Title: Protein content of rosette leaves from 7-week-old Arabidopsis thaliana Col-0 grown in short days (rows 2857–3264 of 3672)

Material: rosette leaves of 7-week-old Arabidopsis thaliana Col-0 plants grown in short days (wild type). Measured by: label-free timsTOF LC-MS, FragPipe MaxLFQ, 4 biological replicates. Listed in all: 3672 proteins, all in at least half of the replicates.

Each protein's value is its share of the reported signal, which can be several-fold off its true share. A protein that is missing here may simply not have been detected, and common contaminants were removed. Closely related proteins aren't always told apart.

rank	gene	name	share (ppm)	found in
2857	At5g07400	Forkhead-associated domain-containing protein / FHA domain-containing protein	52	3/4
2858	At1g73750	Alpha/beta hydrolase family protein	52	3/4
2859	ENODL19	Early nodulin-like protein 19	52	4/4
2860	RGLG4	E3 ubiquitin-protein ligase RGLG4	52	4/4
2861	3MMP	Metalloendoproteinase 3-MMP	52	4/4
2862	At2g33845	Expressed protein	52	3/4
2863	At4g01130	GDSL esterase/lipase At4g01130	52	4/4
2864	CYOP	Probable cytosolic oligopeptidase A	52	4/4
2865	At2g46100	(thale cress) hypothetical protein	52	3/4
2866	PIRL4	Plant intracellular Ras-group-related LRR protein 4	52	4/4
2867	CER26	Protein ECERIFERUM 26	52	4/4
2868	ENO1	Enolase 1, chloroplastic	51	4/4
2869	At1g33610	Uncharacterized protein	51	3/4
2870	CXE7	Probable carboxylesterase 7	51	3/4
2871	ZFN1	Zinc finger CCCH domain-containing protein 33	51	4/4
2872	At5g16590	Probable inactive receptor kinase At5g16590	51	4/4
2873	SDH7B	Succinate dehydrogenase subunit 7B, mitochondrial	51	4/4
2874	At1g30630	Coatomer subunit epsilon-1	51	4/4
2875	At5g58800	Probable NAD(P)H dehydrogenase (quinone) FQR1-like 3	51	4/4
2876	At1g24610	(thale cress) hypothetical protein	51	4/4
2877	At5g48440	FAD-dependent oxidoreductase domain-containing protein 1	51	4/4
2878	RABC1	Ras-related protein RABC1	51	4/4
2879	NFS2	Cysteine desulfurase 1, chloroplastic	51	4/4
2880	PTI11	PTI1-like tyrosine-protein kinase 1	51	3/4
2881	VHA-c2	V-type proton ATPase subunit c2	51	4/4
2882	CYP71B28	Cytochrome P450 71B28	51	4/4
2883	At1g80180	MAPK kinase substrate protein At1g80180	51	3/4
2884	At1g05150	Uncharacterized TPR repeat-containing protein At1g05150	51	4/4
2885	FDC1	Ferredoxin C 1, chloroplastic	51	4/4
2886	VAC14	Protein VAC14 homolog	51	3/4
2887	ERF1-2	Eukaryotic peptide chain release factor subunit 1-2	51	4/4
2888	APL3	Glucose-1-phosphate adenylyltransferase large subunit 3, chloroplastic	51	3/4
2889	PERK1	Proline-rich receptor-like protein kinase PERK1	51	4/4
2890	UCH3	Ubiquitin carboxyl-terminal hydrolase 3	51	4/4
2891	At4g29490	Xaa-Pro dipeptidase	51	3/4
2892	TUBA1	Tubulin alpha-1 chain	51	4/4
2893	At2g30720	Uncharacterized protein At2g30720	51	4/4
2894	CDKA-1	Cyclin-dependent kinase A-1	51	4/4
2895	ATR2	NADPH--cytochrome P450 reductase 2	51	2/4
2896	CINV1	Alkaline/neutral invertase CINV1	51	3/4
2897	SMD3B	Small nuclear ribonucleoprotein SmD3b	51	4/4
2898	LUT2	Lycopene epsilon cyclase, chloroplastic	51	4/4
2899	P4H5	Prolyl 4-hydroxylase 5	51	3/4
2900	PIP2-3	Aquaporin PIP2-3	50	4/4
2901	SDH8	Succinate dehydrogenase subunit 8, mitochondrial	50	3/4
2902	ATEXO70H7	exocyst subunit exo70 family protein H7	50	3/4
2903	pde194	pigment defective 194	50	3/4
2904	ENDO4	Endonuclease 4	50	3/4
2905	PLP2	Patatin-like protein 2	50	2/4
2906	At1g67360	REF/SRPP-like protein At1g67360	50	4/4
2907	At5g14540	AT5G14540 protein	50	3/4
2908	ILL1	IAA-amino acid hydrolase ILR1-like 1	50	4/4
2909	MDL3	MIF/D-DT-like 3	50	4/4
2910	SVB	SMALLER WITH VARIABLE BRANCHES	50	3/4
2911	UPL1	E3 ubiquitin-protein ligase UPL1	50	4/4
2912	AXR4	Protein AUXIN RESPONSE 4	50	3/4
2913	At5g19150	ATP-dependent (S)-NAD(P)H-hydrate dehydratase	50	4/4
2914	CML12	Calmodulin-like protein 12	50	3/4
2915	TUBA6	Tubulin alpha-6 chain	50	3/4
2916	MSRB5	Peptide methionine sulfoxide reductase B5	50	3/4
2917	At1g74640	Alpha/beta-Hydrolases superfamily protein	50	4/4
2918	At3g19340	Aminopeptidase (DUF3754)	49	4/4
2919	ARD4	Acireductone dioxygenase 4	49	4/4
2920	At1g04350	1-aminocyclopropane-1-carboxylate oxidase homolog 6	49	4/4
2921	At3g48460	GDSL esterase/lipase At3g48460	49	4/4
2922	FIS1A	Mitochondrial fission 1 protein A	49	4/4
2923	UGT84A3	UDP-glycosyltransferase 84A3	49	4/4
2924	ChlADR2	NADPH-dependent aldehyde reductase 2, chloroplastic	49	4/4
2925	GRXC1	Glutaredoxin-C1	49	3/4
2926	Sec.		49	4/4
2927	HUP54	HYPOXIA RESPONSE UNKNOWN PROTEIN 54	49	4/4
2928	At3g22850	(thale cress) hypothetical protein	49	4/4
2929	SEC23F	Protein transport protein SEC23 F	49	4/4
2930	ISE4	Reptin, RVB2, RuvBL2, Tip49b	49	4/4
2931	At4g11860	Uncharacterized protein AT4g11860	49	3/4
2932	HXK2	Hexokinase-2	49	4/4
2933	FAAH	Fatty acid amide hydrolase	49	4/4
2934	At2g32500	At2g32500	49	3/4
2935	TPK1	Thiamine pyrophosphokinase 1	49	4/4
2936	FREE1	Protein FREE1	49	4/4
2937	DHS1	Phospho-2-dehydro-3-deoxyheptonate aldolase 1, chloroplastic	48	4/4
2938	CAR11	Protein C2-DOMAIN ABA-RELATED 11	48	4/4
2939	At2g44230	At2g44230/F4I1.4	48	3/4
2940	AtNITR2		48	4/4
2941	At3g26085	CAAX amino terminal protease family protein	48	3/4
2942	TRX4	Thioredoxin H4	48	4/4
2943	TIC100	Protein TIC 100	48	4/4
2944	TOL3	TOM1-like protein 3	48	3/4
2945	OEP37	Outer envelope pore protein 37, chloroplastic	48	4/4
2946	At1g30470	SIT4 phosphatase-associated family protein	48	4/4
2947	PANK2	Pantothenate kinase 2	48	4/4
2948	At1g26850	Probable methyltransferase PMT2	48	4/4
2949	MES9	Methylesterase 9	48	4/4
2950	GPX8	Probable glutathione peroxidase 8	48	4/4
2951	LACS9	Long chain acyl-CoA synthetase 9, chloroplastic	48	4/4
2952	At2g23390	Uncharacterized protein	48	4/4
2953	ATEIF3G1	eukaryotic translation initiation factor 3G1	48	4/4
2954	ALDH3F1	Aldehyde dehydrogenase family 3 member F1	48	4/4
2955	At5g27290	Stress regulated protein	48	4/4
2956	At3g61080	Protein-ribulosamine 3-kinase, chloroplastic	48	3/4
2957	At4g33625	At4g33625	48	4/4
2958	ATG3	Autophagy-related protein 3	48	4/4
2959	ECT5	evolutionarily conserved C-terminal region 5	48	2/4
2960	CITRX	Thioredoxin-like protein CITRX, chloroplastic	48	4/4
2961	OST1A	Dolichyl-diphosphooligosaccharide--protein glycosyltransferase subunit 1A	48	3/4
2962	CXE8	Probable carboxylesterase 8	47	4/4
2963	COAE	Dephospho-CoA kinase	47	3/4
2964	At3g25290	Cytochrome b561 and DOMON domain-containing protein At3g25290	47	3/4
2965	FPS1	Farnesyl pyrophosphate synthase 1, mitochondrial	47	3/4
2966	At3g58600	Adaptin ear-binding coat-associated protein 1 NECAP-1	47	4/4
2967	CLPX1	CLP protease regulatory subunit CLPX1, mitochondrial	47	4/4
2968	RABD2B	Ras-related protein RABD2b	47	2/4
2969	RPL35D	Large ribosomal subunit protein uL29w	47	3/4
2970	FAP3	Fatty-acid-binding protein 3, chloroplastic	47	4/4
2971	CWINV6	Beta-fructofuranosidase, insoluble isoenzyme CWINV6	47	4/4
2972	At5g19680	Protein phosphatase 1 regulatory inhibitor subunit PPP1R7 homolog	47	4/4
2973	UGT78D1	Flavonol-3-O-rhamnosyltransferase	47	3/4
2974	XDH1	Xanthine dehydrogenase 1	47	3/4
2975	At1g03350	BSD domain-containing protein	47	3/4
2976	CuAOzeta	Amine oxidase [copper-containing] zeta, peroxisomal	47	4/4
2977	RPP1C	Large ribosomal subunit protein P1y	47	3/4
2978	At2g42310	Uncharacterized protein	47	4/4
2979	TSB2	Tryptophan synthase beta chain 2, chloroplastic	47	3/4
2980	VSR7	Vacuolar-sorting receptor 7	47	4/4
2981	CSN3	COP9 signalosome complex subunit 3	47	3/4
2982	At2g16460	Uncharacterized protein	47	4/4
2983	UGT76C2	UDP-glycosyltransferase 76C2	47	4/4
2984	LEA29	Late embryogenesis abundant protein 29	47	2/4
2985	At5g15320	ATP synthase E chain	47	4/4
2986	UGLYAH	(S)-ureidoglycine aminohydrolase	47	3/4
2987	UGT92A1	UDP-glycosyltransferase 92A1	47	4/4
2988	TPS7	Probable alpha,alpha-trehalose-phosphate synthase [UDP-forming] 7	47	4/4
2989	TOM20-3	Mitochondrial import receptor subunit TOM20-3	47	4/4
2990	CYP97A3	Protein LUTEIN DEFICIENT 5, chloroplastic	47	3/4
2991	RECA	DNA repair protein recA homolog 1, chloroplastic	47	4/4
2992	HSP70-16	Heat shock 70 kDa protein 16	47	3/4
2993	NSF	Vesicle-fusing ATPase	47	4/4
2994	LTP4	Non-specific lipid-transfer protein 4	47	3/4
2995	At5g53650	Transmembrane protein	47	3/4
2996	At2g34930	Disease resistance family protein / LRR family protein	47	3/4
2997	MSRA3	Peptide methionine sulfoxide reductase A3	46	4/4
2998	RRM1	RNA recognition motif-containing protein 1	46	4/4
2999	4CLL9	4-coumarate--CoA ligase-like 9	46	4/4
3000	NUP62	Nuclear pore complex protein NUP62	46	4/4
3001	SEC24C	Protein transport protein SEC24 C	46	4/4
3002	UGT72B3	UDP-glycosyltransferase 72B3	46	4/4
3003	AXR1	NEDD8-activating enzyme E1 regulatory subunit AXR1	46	4/4
3004	At1g15270	Uncharacterized protein At1g15270	46	3/4
3005	COI1	Coronatine-insensitive protein 1	46	4/4
3006	SCPL42	Serine carboxypeptidase-like 42	46	4/4
3007	BLP2	biotin/lipoyl attachment domain containing 3, BCCP-Like Protein 2	46	3/4
3008	PDE331	PIGMENT DEFECTIVE 331	46	4/4
3009	At1g09490	NAD-dependent epimerase/dehydratase domain-containing protein	46	4/4
3010	At1g02150	Pentatricopeptide repeat-containing protein At1g02150	46	4/4
3011	CML10	Calmodulin-like protein 10	46	4/4
3012	At5g52410	Oxidoreductase/transition metal ion-binding protein	46	3/4
3013	PVA11	Vesicle-associated protein 1-1	46	4/4
3014	At3g26580	(thale cress) hypothetical protein	46	4/4
3015	IPS1	Inositol-3-phosphate synthase isozyme 1	46	4/4
3016	PP16-1	16 kDa phloem protein 1	46	3/4
3017	NAA15	N-terminal acetyltransferase A complex auxiliary subunit NAA15	46	4/4
3018	OBAP2A	Oil body-associated protein 2A	45	4/4
3019	VPS26A	Vacuolar protein sorting-associated protein 26A	45	3/4
3020	UGT73B1	UDP-glycosyltransferase 73B1	45	4/4
3021	At5g18800	NADH dehydrogenase [ubiquinone] 1 alpha subcomplex subunit 8-B	45	4/4
3022	At4g26210	Copia-like retroelement pol polyprotein	45	4/4
3023	FMOGS-OX3	Flavin-containing monooxygenase FMO GS-OX3	45	4/4
3024	IPK2a	Inositol polyphosphate multikinase alpha	45	4/4
3025	UGT75D1	UDP-glycosyltransferase 75D1	45	4/4
3026	UXS4	UDP-glucuronic acid decarboxylase 4	45	3/4
3027	At4g08350	Putative transcription elongation factor SPT5 homolog 1	45	3/4
3028	HIR4	Hypersensitive-induced response protein 4	45	4/4
3029	SRP9	Signal recognition particle 9 kDa protein	45	3/4
3030	SCPL20	Serine carboxypeptidase-like 20	45	4/4
3031	At3g45050	At3g45050	45	4/4
3032	At5g38830	Cysteine--tRNA ligase 2, cytoplasmic	45	3/4
3033	ATEXO70D2	exocyst subunit exo70 family protein D2	45	3/4
3034	At1g52780	RING-type E3 ubiquitin transferase	45	4/4
3035	PAL3	Phenylalanine ammonia-lyase 3	45	3/4
3036	ycf2-A	Protein Ycf2	45	4/4
3037	At4g09750	NAD(P)-binding Rossmann-fold superfamily protein	45	3/4
3038	TBL37	Protein trichome birefringence-like 37	45	4/4
3039	LSM7	Sm-like protein LSM7	45	3/4
3040	UBP1A	Oligouridylate-binding protein 1A	44	4/4
3041	At3g03100	Probable NADH dehydrogenase [ubiquinone] 1 alpha subcomplex subunit 12	44	4/4
3042	GAD1	Glutamate decarboxylase 1	44	3/4
3043	CLMP1	Protein CLMP1	44	4/4
3044	SOT11	Cytosolic sulfotransferase 11	44	4/4
3045	SRP-54C	Signal recognition particle subunit SRP54 3	44	4/4
3046	At5g07030	Peptidase A1 domain-containing protein	44	4/4
3047	At1g78140	Uncharacterized methyltransferase At1g78140, chloroplastic	44	4/4
3048	CPK8	Calcium-dependent protein kinase 8	44	4/4
3049	VPS9A	Vacuolar protein sorting-associated protein 9A	44	4/4
3050	DHDPS2	4-hydroxy-tetrahydrodipicolinate synthase 2, chloroplastic	44	4/4
3051	RPP0C	Large ribosomal subunit protein uL10x	44	4/4
3052	At4g20930	Probable 3-hydroxyisobutyrate dehydrogenase, mitochondrial	44	3/4
3053	ECI2	Enoyl-CoA delta isomerase 2, peroxisomal	44	4/4
3054	CRY1	Cryptochrome-1	44	4/4
3055	At5g08650	Translation factor GUF1 homolog, chloroplastic	44	4/4
3056	RBG5	Glycine-rich RNA-binding protein 5, mitochondrial	44	3/4
3057	CLD1	CHLOROPHYLL DEPHYTYLASE1	44	4/4
3058	PUMY	Pseudouridine-5'-phosphate glycosidase	44	3/4
3059	PSRP6	Large ribosomal subunit protein cL38	44	3/4
3060	At3g52570	AT3g52570/F22O6_50	44	4/4
3061	GYRA	DNA gyrase subunit A, chloroplastic/mitochondrial	44	4/4
3062	CCB3	Protein COFACTOR ASSEMBLY OF COMPLEX C SUBUNIT B CCB3, chloroplastic	44	3/4
3063	AAO	L-ascorbate oxidase	44	4/4
3064	At4g00585	Transmembrane protein	44	3/4
3065	DHFS	Dihydrofolate synthetase	44	3/4
3066	EP3	Endochitinase EP3	44	3/4
3067	At5g59680	Probable LRR receptor-like serine/threonine-protein kinase At5g59680	44	4/4
3068	DJC73	DNA J protein C73	44	3/4
3069	RFS6	Probable galactinol--sucrose galactosyltransferase 6	43	4/4
3070	UCRQ-1	Cytochrome b-c1 complex subunit 8-1, mitochondrial	43	4/4
3071	HY2	Phytochromobilin:ferredoxin oxidoreductase, chloroplastic	43	4/4
3072	RHM2	Trifunctional UDP-glucose 4,6-dehydratase/UDP-4-keto-6-deoxy-D-glucose 3,5-epimerase/UDP-4-keto-L-rhamnose-reductase RHM2	43	3/4
3073	HDA2	Histone deacetylase 2	43	3/4
3074	ADH1	Alcohol dehydrogenase class-P	43	4/4
3075	At2g28490	Vicilin-like seed storage protein At2g28490	43	2/4
3076	At3g55430	glucan endo-1,3-beta-D-glucosidase	43	3/4
3077	NMT3	Phosphoethanolamine N-methyltransferase 3	43	3/4
3078	GFA2	Chaperone protein dnaJ GFA2, mitochondrial	43	4/4
3079	At5g66470	GTPase ERA-like, chloroplastic	43	3/4
3080	At2g01220	Uncharacterized protein At2g01220	43	4/4
3081	VIP3	WD repeat-containing protein VIP3	43	3/4
3082	RABD1	Ras-related protein RABD1	43	4/4
3083	MSRB3	Peptide methionine sulfoxide reductase B3	43	4/4
3084	At1g28510	(thale cress) hypothetical protein	43	4/4
3085	BHLH28	Transcription factor bHLH28	43	3/4
3086	GLTP1	Glycolipid transfer protein 1	43	4/4
3087	At5g19850	AB hydrolase-1 domain-containing protein	43	4/4
3088	SWEET11	Bidirectional sugar transporter SWEET11	43	3/4
3089	RPS27AB	Ubiquitin-ribosomal protein eS31y fusion protein	43	3/4
3090	FHIT	Bifunctional bis(5'-adenosyl)-triphosphatase/adenylylsulfatase FHIT	43	3/4
3091	At5g58200	Phosphoesterase	43	3/4
3092	ARD2	Acireductone dioxygenase 2	43	3/4
3093	At3g13800	At3g13800	43	4/4
3094	FTSH4	ATP-dependent zinc metalloprotease FTSH 4, mitochondrial	43	4/4
3095	TOL9	TOM1-like protein 9	43	4/4
3096	At5g43450	1-aminocyclopropane-1-carboxylate oxidase homolog 10	42	4/4
3097	KDSA2	2-dehydro-3-deoxyphosphooctonate aldolase 2	42	3/4
3098	At4g02340	soluble epoxide hydrolase	42	4/4
3099	CPK5	Calcium-dependent protein kinase 5	42	4/4
3100	PME17	Probable pectinesterase/pectinesterase inhibitor 17	42	3/4
3101	CYP98A3	Cytochrome P450 98A3	42	3/4
3102	RPN13	26S proteasome regulatory subunit RPN13	42	4/4
3103	ISD11		42	4/4
3104	At1g44835	YbaK/aminoacyl-tRNA synthetase-associated domain-containing protein	42	4/4
3105	CBSCBSPB1	CBS domain-containing protein CBSCBSPB1	42	4/4
3106	At1g05320	Uncharacterized protein At1g05320	42	4/4
3107	GAMMACAL1	Gamma carbonic anhydrase-like 1, mitochondrial	42	3/4
3108	PAE3	Pectin acetylesterase 3	42	4/4
3109	SNX1	Sorting nexin 1	42	4/4
3110	ARL8B	ADP-ribosylation factor-like protein 8b	42	3/4
3111	SCY1	Preprotein translocase subunit SCY1, chloroplastic	42	4/4
3112	KOR	Endoglucanase 25	42	4/4
3113	At2g47640	Small nuclear ribonucleoprotein Sm D2	42	3/4
3114	RDL2	Probable cysteine protease RDL2	42	3/4
3115	UGD2	UDP-glucose 6-dehydrogenase 2	42	3/4
3116	FTSZ2-2	Cell division protein FtsZ homolog 2-2, chloroplastic	42	4/4
3117	RABE1A	Ras-related protein RABE1a	42	3/4
3118	MIND1	Septum site-determining protein minD homolog, chloroplastic	42	3/4
3119	PAS1	Peptidyl-prolyl cis-trans isomerase PASTICCINO1	42	4/4
3120	At5g42220	AT5g42220/K5J14_2	42	3/4
3121	LPR2	Multicopper oxidase LPR2	42	3/4
3122	At2g15860	DUF7798 domain-containing protein	41	4/4
3123	ABCC14	ABC transporter C family member 14	41	3/4
3124	SEC15B	Exocyst complex component SEC15B	41	2/4
3125	At1g77480	Aspartic proteinase Asp1	41	3/4
3126	SNX2A	Sorting nexin 2A	41	2/4
3127	RPL10AC	Large ribosomal subunit protein uL1x	41	3/4
3128	NAP1;1	Nucleosome assembly protein 1;1	41	3/4
3129	OVA5	Lysine--tRNA ligase, chloroplastic/mitochondrial	41	4/4
3130	CRSP	CO(2)-response secreted protease	41	4/4
3131	At2g41950	At2g41950/T6D20.26	41	4/4
3132	REC3	Protein REDUCED CHLOROPLAST COVERAGE 3	41	4/4
3133	CSN1	COP9 signalosome complex subunit 1	41	4/4
3134	SMT2	24-methylenesterol C-methyltransferase 2	41	3/4
3135	CSN5A	COP9 signalosome complex subunit 5a	41	4/4
3136	AIR3	Subtilisin-like protease SBT5.3	41	4/4
3137	SAHH2	Adenosylhomocysteinase 2	41	3/4
3138	At4g17370	Oxidoreductase family protein	41	4/4
3139	AHP2	Histidine-containing phosphotransfer protein 2	41	4/4
3140	At5g20660	Zn-dependent exopeptidases superfamily protein	41	3/4
3141	AGD12	ADP-ribosylation factor GTPase-activating protein AGD12	41	3/4
3142	AOX4	Ubiquinol oxidase 4, chloroplastic/chromoplastic	41	3/4
3143	At5g48020	2-oxoglutarate (2OG) and Fe(II)-dependent oxygenase superfamily protein	40	3/4
3144	GEM	GLABRA2 expression modulator	40	4/4
3145	At5g20060	Alpha/beta-Hydrolases superfamily protein	40	4/4
3146	ILR1	IAA-amino acid hydrolase ILR1	40	3/4
3147	FYPP3	Phytochrome-associated serine/threonine-protein phosphatase 3	40	4/4
3148	At5g34940	Heparanase-like protein 3	40	3/4
3149	BGLU8	Beta-glucosidase 8	40	3/4
3150	ENODL17	Early nodulin-like protein 17	40	3/4
3151	ABA2	Xanthoxin dehydrogenase	40	4/4
3152	At2g14835	Expressed protein	40	3/4
3153	PMD1	Peroxisomal and mitochondrial division factor 1	40	4/4
3154	At3g02740	Peptidase A1 domain-containing protein	40	4/4
3155	LCYB	lycopene beta-cylcase	40	3/4
3156	OEP21A	Outer envelope pore protein 21A, chloroplastic	40	3/4
3157	QS	Quinolinate synthase, chloroplastic	40	3/4
3158	At5g42250	Alcohol dehydrogenase-like 7	40	3/4
3159	At2g20280	Zinc finger CCCH domain-containing protein 21	40	4/4
3160	At1g14450	NADH dehydrogenase [ubiquinone] 1 beta subcomplex subunit 3-B	40	3/4
3161	CWINV1	Beta-fructofuranosidase, insoluble isoenzyme CWINV1	40	4/4
3162	I-2	Protein phosphatase inhibitor 2	40	3/4
3163	At2g31490	At2g31490	40	4/4
3164	BETAA-AD	Beta-adaptin-like protein A	40	4/4
3165	MLLR1	malectin-like domain (MLD)- and leucine-rich repeat (LRR)-containing protein 1	40	4/4
3166	CDC25	Dual specificity phosphatase Cdc25	40	4/4
3167	RH37	DEAD-box ATP-dependent RNA helicase 37	39	2/4
3168	MAPDA	N6-mAMP deaminase	39	4/4
3169	ADT2	Arogenate dehydratase/prephenate dehydratase 2, chloroplastic	39	3/4
3170	WCRKC2	Thioredoxin-like 3-2, chloroplastic	39	4/4
3171	At2g03140	Alpha/beta-Hydrolases superfamily protein	39	3/4
3172	At3g18410	NADH dehydrogenase [ubiquinone] 1 beta subcomplex subunit 10-B	39	3/4
3173	At3g02510	Regulator of chromosome condensation (RCC1) family protein	39	4/4
3174	At4g04320	Malonyl-CoA decarboxylase family protein	39	4/4
3175	At1g72480	Uncharacterized protein At1g72480	39	3/4
3176	At3g08780	AT3g08780/F17O14_25	39	3/4
3177	URE	Urease	39	4/4
3178	NCER2	Neutral ceramidase 2	39	3/4
3179	KIN1	Stress-induced protein KIN1	39	4/4
3180	ATJ13	Chaperone protein dnaJ 13	39	4/4
3181	UBP6	Ubiquitin carboxyl-terminal hydrolase 6	39	4/4
3182	At3g15810	Protein LURP-one-related 12	38	4/4
3183	At3g05625	At3g05625	38	3/4
3184	TYRAAT2	Arogenate dehydrogenase 2, chloroplastic	38	4/4
3185	PCBER1	Phenylcoumaran benzylic ether reductase 1	38	3/4
3186	TPR2	Topless-related protein 2	38	3/4
3187	RABF2A	Ras-related protein RABF2a	38	4/4
3188	At1g05720	Selenoprotein F	38	3/4
3189	At5g46580	Pentatricopeptide repeat-containing protein At5g46580, chloroplastic	38	3/4
3190	VAMP711	Vesicle-associated membrane protein 711	38	4/4
3191	CALS9	Callose synthase 9	38	4/4
3192	At2g27290	At2g27290	38	4/4
3193	RPL27B	Large ribosomal subunit protein eL27y	38	3/4
3194	SUN1	SUN domain-containing protein 1	38	4/4
3195	EIF4G	Eukaryotic translation initiation factor 4G	38	3/4
3196	BG3	Probable glucan endo-1,3-beta-glucosidase BG3	38	3/4
3197	At5g10050	3-oxoacyl-[acyl-carrier-protein] reductase	38	4/4
3198	BXL5	Probable beta-D-xylosidase 5	38	4/4
3199	At5g51840	RAB6-interacting golgin	38	3/4
3200	PUX8	Plant UBX domain-containing protein 8	38	4/4
3201	At2g38000	Chaperone protein dnaJ-like protein	38	3/4
3202	LIP5	Protein HOMOLOG OF MAMMALIAN LYST-INTERACTING PROTEIN 5	38	3/4
3203	At3g21400	Dynein beta chain, ciliary protein	38	3/4
3204	CCB2	Protein COFACTOR ASSEMBLY OF COMPLEX C SUBUNIT B CCB2, chloroplastic	38	3/4
3205	LKR/SDH	Alpha-aminoadipic semialdehyde synthase	37	3/4
3206	AHASS2	Acetolactate synthase small subunit 2, chloroplastic	37	4/4
3207	At4g34730	Probable ribosome-binding factor A, chloroplastic	37	3/4
3208	rpoC1	DNA-directed RNA polymerase subunit beta'	37	2/4
3209	PER71	Peroxidase 71	37	3/4
3210	DRM1	Dormancy-associated protein 1	37	3/4
3211	RANGAP2	RAN GTPase-activating protein 2	37	3/4
3212	At1g07790	Histone H2B.1	37	3/4
3213	At1g14310	F14L17.7 protein	37	4/4
3214	At1g76020	Thioredoxin-like fold domain-containing protein	37	3/4
3215	CLO	110 kDa U5 small nuclear ribonucleoprotein component CLO	37	3/4
3216	TASH3	TPLATE-associated SH3 domain containing protein	37	2/4
3217	At3g01060	Lysine-tRNA ligase	37	4/4
3218	At3g58180	Deoxyhypusine hydroxylase	37	4/4
3219	VPS25	Vacuolar protein sorting-associated protein 25	37	4/4
3220	At5g01800	Pulmonary surfactant-associated protein B	37	4/4
3221	At3g47590	Alpha/beta-Hydrolases superfamily protein	37	4/4
3222	At5g18200	ADP-glucose phosphorylase	37	2/4
3223	RTNLB5	Reticulon-like protein B5	37	3/4
3224	At3g15290	(thale cress) hypothetical protein	37	3/4
3225	At4g12130	Putative transferase At4g12130, mitochondrial	37	4/4
3226	MSSP2	Monosaccharide-sensing protein 2	36	4/4
3227	RPN9B	26S proteasome non-ATPase regulatory subunit 13 homolog B	36	3/4
3228	CYS5	Cysteine proteinase inhibitor 5	36	4/4
3229	At5g10770	Aspartyl protease family protein At5g10770	36	3/4
3230	PYRR	Riboflavin biosynthesis protein PYRR, chloroplastic	36	3/4
3231	At1g27385	Uncharacterized protein At1g27385	36	3/4
3232	HIRD11	Dehydrin HIRD11	36	2/4
3233	LDIP	LDAP Interacting Protein	36	4/4
3234	LSM8	Sm-like protein LSM8	36	3/4
3235	ECT2	YTH domain-containing protein ECT2	36	3/4
3236	RPS4D	Small ribosomal subunit protein eS4x	36	3/4
3237	PUB1	Probable ubiquitin conjugation factor E4	36	3/4
3238	PHB6	Prohibitin-6, mitochondrial	36	3/4
3239	At3g23450	Uncharacterized protein At3g23450	36	3/4
3240	FTSH10	ATP-dependent zinc metalloprotease FTSH 10, mitochondrial	36	3/4
3241	STP1	Sugar transport protein 1	36	4/4
3242	UGT78D2	Flavonol 3-O-glucosyltransferase	36	3/4
3243	At1g43190	Polypyrimidine tract-binding protein homolog 3	36	3/4
3244	G6PD6	Glucose-6-phosphate 1-dehydrogenase 6, cytoplasmic	35	4/4
3245	At5g67130	PI-PLC X domain-containing protein At5g67130	35	3/4
3246	XPT	Xylulose 5-phosphate/phosphate translocator, chloroplastic	35	4/4
3247	PUX1	Plant UBX domain-containing protein 1	35	4/4
3248	ATTI6	Defensin-like protein 197	35	2/4
3249	DRG1	Developmentally-regulated G-protein 1	35	4/4
3250	At5g14680	Adenine nucleotide alpha hydrolases-like superfamily protein	35	2/4
3251	VPS39	Vacuolar sorting protein 39	35	4/4
3252	At2g04520	Eukaryotic translation initiation factor 4C	35	2/4
3253	At1g34750	Probable protein phosphatase 2C 10	35	3/4
3254	MGD1	Monogalactosyldiacylglycerol synthase 1, chloroplastic	35	3/4
3255	ISA2	Isoamylase 2, chloroplastic	35	3/4
3256	At2g26230	Uricase	35	3/4
3257	At2g44790	Uclacyanin-2	34	4/4
3258	CYP89A2	Cytochrome P450 89A2	34	4/4
3259	RAD23B	Ubiquitin receptor RAD23b	34	4/4
3260	At1g06510	Uncharacterized protein	34	3/4
3261	TPR4	Topless-related protein 4	34	3/4
3262	PDIL2-2	Protein disulfide-isomerase like 2-2	34	3/4
3263	NUP93A	Nuclear pore complex protein NUP93A	34	4/4
3264	HPD	4-hydroxyphenylpyruvate dioxygenase	34	4/4